**Escherichia coli PTS system galactitol-specific EIIB component (gatB) [P37188]**

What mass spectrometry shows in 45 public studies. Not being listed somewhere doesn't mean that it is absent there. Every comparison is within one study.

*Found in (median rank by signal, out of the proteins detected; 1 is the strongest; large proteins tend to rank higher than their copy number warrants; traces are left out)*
  cultured cells (Escherichia coli with Escherichia phage hildybeyeler) [no. 140 of 2400 (1 study)]
  biofilm [no. 130 of 1800 (1 study)]
  cultured cells [no. 270 of 1700 (38 studies, middle half 140 to 460)]
  cultured cells (Escherichia coli with Piromyces finnis) [no. 400 of 1600 (1 study)]
  cultured cells (Escherichia coli with Eggerthella lenta) [no. 490 of 1300 (1 study)]
  cultured cells (Escherichia coli with Escherichia virus T7) [no. 850 of 2700 (1 study)]

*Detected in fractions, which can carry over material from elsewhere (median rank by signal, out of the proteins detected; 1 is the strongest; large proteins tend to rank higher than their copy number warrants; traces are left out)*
  cultured cells, outer membrane [no. 44 of 400 (1 study)]
  cultured cells, insoluble fraction [no. 210 of 1900 (3 studies, 170 to 220)]
  cultured cells, soluble fraction [no. 580 of 2100 (1 study)]

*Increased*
  Escherichia coli BW25113 cultures carrying the pMW118 vector; ssrA deletion vs wild type, both with pMW118 vector: 1.7× (n=3)
  Escherichia coli K12 cells recovered from titanium discs after 24 h; nanopillar surface NW-850-5 vs smooth titanium control surface: 1.7× (n=3)
  Escherichia coli MG1655 cultures grown to mid-log phase; rpoB H526Y mutant vs wild type: 2.3× (n=3)
  Escherichia coli BW25113 cells grown anaerobically in LB with nitrate; tusA deletion vs wild type: 1.8× (n=3)
  Escherichia coli BLR(DE3) cells grown in Luria Bertani broth; stationary phase (22 h) vs exponential phase (3 h): 6.4× (n=5)

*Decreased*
  Escherichia coli cells; pta mutant vs wild type: 2.3× (n=3)
  Escherichia coli MG1655 cells grown in LB; dnaKJ deletion vs wild type: 2.1× (n=2)
  Escherichia coli K-12 cells growing in LB; 90 min outgrowth vs stationary phase (0 min): quantified only in 0 min (n=2)
  Escherichia coli BW25113 cells grown anaerobically in LB with nitrate; 2,2'-dipyridyl (iron chelation) vs no chelator, in tusA deletion: 1.5× (n=3)
  Escherichia coli BW25113 cells grown in M9 minimal medium; argR deletion vs wild type, both in glucose: 1.6× (n=3)
  Escherichia coli BW25113 cells grown in M9 minimal medium; argR deletion vs wild type, both in glucose plus L-arginine: 1.8× (n=3)
  Escherichia coli BW25113 cells grown in M9 minimal medium; glucose plus casamino acids vs glucose only, wild type: 5.7× (n=3)
  Escherichia coli BW25113 cells grown in M9 minimal medium; glucose plus casamino acids vs glucose only, argR deletion: 3.7× (n=3)
  Escherichia coli cells grown in M9 minimal medium; glucose plus casamino acids vs glucose only, strain LY177: 3.7× (n=3)
  soluble fraction of E. coli delta metC cells grown in minimal medium to stationary phase; Resc4 expression vs natural metC expression: 4.6× (n=3)